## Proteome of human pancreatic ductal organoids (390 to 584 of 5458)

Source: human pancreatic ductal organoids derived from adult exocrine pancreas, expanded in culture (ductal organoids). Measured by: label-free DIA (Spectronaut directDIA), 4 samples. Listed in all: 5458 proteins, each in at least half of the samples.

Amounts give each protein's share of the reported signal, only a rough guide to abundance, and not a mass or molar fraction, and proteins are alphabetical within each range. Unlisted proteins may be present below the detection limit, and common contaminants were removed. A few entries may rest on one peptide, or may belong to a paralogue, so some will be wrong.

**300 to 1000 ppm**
• ABCC3 (ATP-binding cassette sub-family C member 3)
• ACBD3 (Golgi resident protein GCP60)
• ACSL3 (Fatty acid CoA ligase Acsl3)
• ACTR2 (Actin-related protein 2)
• AGPS (Alkyldihydroxyacetonephosphate synthase, peroxisomal)
• AHSA1 (Activator of 90 kDa heat shock protein ATPase homolog 1)
• AIFM1 (Apoptosis-inducing factor 1, mitochondrial)
• AKR1B10 (Aldo-keto reductase family 1 member B10)
• AKR1C3 (Aldo-keto reductase family 1 member C3)
• ALDH18A1 (Delta-1-pyrroline-5-carboxylate synthase)
• ALDH7A1 (Alpha-aminoadipic semialdehyde dehydrogenase)
• ALDH9A1 (4-trimethylaminobutyraldehyde dehydrogenase)
• ANXA7 (Annexin A7)
• APEH (Acylamino-acid-releasing enzyme)
• APEX1 (DNA repair nuclease/redox regulator APEX1)
• APMAP (Adipocyte plasma membrane-associated protein)
• ARHGAP1 (Rho GTPase-activating protein 1)
• ARL6IP5 (PRA1 family protein 3)
• ARPC3 (Actin-related protein 2/3 complex subunit 3)
• ATP5IF1 (ATPase inhibitor, mitochondrial)
• ATP5MG (ATP synthase F(0) complex subunit g, mitochondrial)
• ATP5PB (ATP synthase peripheral stalk subunit b, mitochondrial)
• BCAP31 (B-cell receptor-associated protein 31)
• BZW1 (eIF5-mimic protein 2)
• BZW2 (eIF5-mimic protein 1)
• CAND1 (Cullin-associated NEDD8-dissociated protein 1)
• CAP1 (Adenylyl cyclase-associated protein 1)
• CAPG (Macrophage-capping protein)
• CAPZA1 (F-actin-capping protein subunit alpha-1)
• CAST (Calpastatin)
• CBR1 (Carbonyl reductase [NADPH] 1)
• CCT5 (T-complex protein 1 subunit epsilon)
• CD44 (CD44 antigen)
• CD63 (CD63 antigen)
• CDC37 (Hsp90 co-chaperone Cdc37)
• CDC42 (Cell division control protein 42 homolog)
• CLTA (Clathrin light chain A)
• CNPY2 (Protein canopy homolog 2)
• COPZ1 (Coatomer subunit zeta-1)
• COTL1 (Coactosin-like protein)
• COX17 (Cytochrome c oxidase copper chaperone)
• COX6C (Cytochrome c oxidase subunit 6C)
• CRYAB (Alpha-crystallin B chain)
• CSE1L (Exportin-2)
• CYB5A (Cytochrome b5)
• CYB5B (Cytochrome b5 type B)
• DAD1 (Dolichyl-diphosphooligosaccharide--protein glycosyltransferase subunit DAD1)
• DBT (Lipoamide acyltransferase component of branched-chain alpha-keto acid dehydrogenase complex, mitochondrial)
• DCTN2 (Dynactin subunit 2)
• DDX1 (ATP-dependent RNA helicase DDX1)
• DDX17 (Probable ATP-dependent RNA helicase DDX17)
• DHCR24 (Delta(24)-sterol reductase)
• DHX15 (ATP-dependent RNA helicase DHX15)
• DLST (Dihydrolipoyllysine-residue succinyltransferase component of 2-oxoglutarate dehydrogenase complex, mitochondrial)
• DPM1 (Dolichol-phosphate mannosyltransferase subunit 1)
• DSTN (Destrin)
• DYNC1LI2 (Cytoplasmic dynein 1 light intermediate chain 2)
• EEF1A1 (Elongation factor 1-alpha 1)
• EIF2S2 (Eukaryotic translation initiation factor 2 subunit 2)
• EIF4A1 (Eukaryotic initiation factor 4A-I)
• EIF4A3 (Eukaryotic initiation factor 4A-III)
• ELAVL1 (ELAV-like protein 1)
• EML4 (Echinoderm microtubule-associated protein-like 4)
• EPRS1 (Bifunctional glutamate/proline--tRNA ligase)
• EWSR1 (RNA-binding protein EWS)
• FAM131C (Protein FAM131C)
• FAM162A (Protein FAM162A)
• FH (Fumarate hydratase, mitochondrial)
• FKBP4 (Peptidyl-prolyl cis-trans isomerase FKBP4)
• GALE (UDP-glucose 4-epimerase)
• GARS1 (Glycine--tRNA ligase)
• GCN1 (Stalled ribosome sensor GCN1)
• GFUS (GDP-L-fucose synthase)
• GLUD1 (Glutamate dehydrogenase 1, mitochondrial)
• GMDS (GDP-mannose 4,6 dehydratase)
• GORASP2 (Golgi reassembly-stacking protein 2)
• GPX2 (Glutathione peroxidase 2)
• GSTM3 (Glutathione S-transferase Mu 3)
• H2AC21 (Histone H2A type 2-B)
• H3C1 (Histone H3.1)
• HACD3 (Very-long-chain (3R)-3-hydroxyacyl-CoA dehydratase 3)
• HADH (Hydroxyacyl-coenzyme A dehydrogenase, mitochondrial)
• HDLBP (Vigilin)
• HK2 (Hexokinase-2)
• HLA-A (HLA class I histocompatibility antigen, A alpha chain)
• HMGA1 (High mobility group protein HMG-I/HMG-Y)
• HNRNPDL (Heterogeneous nuclear ribonucleoprotein D-like)
• HNRNPH1 (Heterogeneous nuclear ribonucleoprotein H)
• HNRNPL (Heterogeneous nuclear ribonucleoprotein L)
• HNRNPR (Heterogeneous nuclear ribonucleoprotein R)
• HSD17B10 (3-hydroxyacyl-CoA dehydrogenase type-2)
• IARS2 (Isoleucine--tRNA ligase, mitochondrial)
• IER5 (Immediate early response gene 5 protein)
• ILF3 (Interleukin enhancer-binding factor 3)
• IMMT (MICOS complex subunit MIC60)
• IQGAP2 (Ras GTPase-activating-like protein IQGAP2)
• JUP (Junction plakoglobin)
• KARS1 (Lysine--tRNA ligase)
• KPNB1 (Importin subunit beta-1)
• LAD1 (Ladinin-1)
• LAMP1 (Lysosome-associated membrane glycoprotein 1)
• LAMP2 (Lysosome-associated membrane glycoprotein 2)
• LMNB1 (Lamin-B1)
• LONP1 (Lon protease homolog, mitochondrial)
• LRRC59 (Leucine-rich repeat-containing protein 59)
• LSM3 (U6 snRNA-associated Sm-like protein LSm3)
• MACROH2A1 (Core histone macro-H2A.1)
• MARCKSL1 (MARCKS-related protein)
• MESD (LRP chaperone MESD)
• MLEC (Malectin)
• MRPL12 (Large ribosomal subunit protein bL12m)
• MRTFB (Myocardin-related transcription factor B)
• MTDH (Protein LYRIC)
• MYDGF (Myeloid-derived growth factor)
• NARS1 (Asparagine--tRNA ligase, cytoplasmic)
• NASP (Nuclear autoantigenic sperm protein)
• NDUFS1 (NADH-ubiquinone oxidoreductase 75 kDa subunit, mitochondrial)
• NDUFS3 (NADH dehydrogenase [ubiquinone] iron-sulfur protein 3, mitochondrial)
• NDUFV1 (NADH dehydrogenase [ubiquinone] flavoprotein 1, mitochondrial)
• NMES1 (Normal mucosa of esophagus-specific gene 1 protein)
• NONO (Non-POU domain-containing octamer-binding protein)
• NUCB2 (Nucleobindin-2)
• OAT (Ornithine aminotransferase, mitochondrial)
• OGDH (2-oxoglutarate dehydrogenase complex component E1)
• OLFM4 (Olfactomedin-4)
• P4HA1 (Prolyl 4-hydroxylase subunit alpha-1)
• PABPC1 (Polyadenylate-binding protein 1)
• PMM2 (Phosphomannomutase 2)
• PPA1 (Inorganic pyrophosphatase)
• PRKCSH (Glucosidase 2 subunit beta)
• PRSS1 (Serine protease 1)
• PSAP (Prosaposin)
• PSMA1 (Proteasome subunit alpha type-1)
• PSMB1 (Proteasome subunit beta type-1)
• PSMC2 (26S proteasome regulatory subunit 7)
• PSMD2 (26S proteasome non-ATPase regulatory subunit 2)
• PYGB (Glycogen phosphorylase, brain form)
• QARS1 (Glutamine--tRNA ligase)
• RAB2A (Ras-related protein Rab-2A)
• RAB7A (Ras-related protein Rab-7a)
• RAD23B (UV excision repair protein RAD23 homolog B)
• RALY (RNA-binding protein Raly)
• RCN1 (Reticulocalbin-1)
• RNPEP (Aminopeptidase B)
• RPL13A (Large ribosomal subunit protein uL13)
• RPL29 (Large ribosomal subunit protein eL29)
• RPL36AL (Ribosomal protein eL42-like)
• RPL5 (Large ribosomal subunit protein uL18)
• RPL9 (Large ribosomal subunit protein uL6)
• RPS10 (Small ribosomal subunit protein eS10)
• RPS26 (Small ribosomal subunit protein eS26)
• RPS27L (Ribosomal protein eS27-like)
• RTN4 (Reticulon-4)
• RUVBL1 (RuvB-like 1)
• S100A16 (Protein S100-A16)
• SARNP (SAP domain-containing ribonucleoprotein)
• SARS1 (Serine--tRNA ligase, cytoplasmic)
• SCARB2 (Lysosome membrane protein 2)
• SEC22B (Vesicle-trafficking protein SEC22b)
• SEPTIN9 (Septin-9)
• SF3B1 (Splicing factor 3B subunit 1)
• SF3B3 (Splicing factor 3B subunit 3)
• SFXN1 (Sideroflexin-1)
• SKP1 (S-phase kinase-associated protein 1)
• SLC25A4 (ADP/ATP translocase 1)
• SLC3A2 (Amino acid transporter heavy chain SLC3A2)
• SNRNP70 (U1 small nuclear ribonucleoprotein 70 kDa)
• SNRPD3 (Small nuclear ribonucleoprotein Sm D3)
• SPCS1 (Signal peptidase complex subunit 1)
• SQOR (Sulfide:quinone oxidoreductase, mitochondrial)
• SRM (Spermidine synthase)
• SRP14 (Signal recognition particle 14 kDa protein)
• SRSF7 (Serine/arginine-rich splicing factor 7)
• SSBP1 (Single-stranded DNA-binding protein, mitochondrial)
• SSR3 (Translocon-associated protein subunit gamma)
• SUCLG2 (Succinate--CoA ligase [GDP-forming] subunit beta, mitochondrial)
• TCP1 (T-complex protein 1 subunit alpha)
• TMED4 (Transmembrane emp24 domain-containing protein 4)
• TMED7 (Transmembrane emp24 domain-containing protein 7)
• TMX1 (Thioredoxin-related transmembrane protein 1)
• TSPO (Translocator protein)
• TST (Thiosulfate sulfurtransferase)
• TTLL12 (Tubulin--tyrosine ligase-like protein 12)
• TUBB3 (Tubulin beta-3 chain)
• TWF1 (Twinfilin-1)
• UBE2V1 (Ubiquitin-conjugating enzyme E2 variant 1)
• UGT1A1 (UDP-glucuronosyltransferase 1A1)
• USO1 (General vesicular transport factor p115)
• VAPA (Vesicle-associated membrane protein-associated protein A)
• VILL (Villin-like protein)
• VIM (Vimentin)
• VPS35 (Vacuolar protein sorting-associated protein 35)
• VSIG1 (V-set and immunoglobulin domain-containing protein 1)
• XPNPEP1 (Xaa-Pro aminopeptidase 1)
• YWHAG (14-3-3 protein gamma)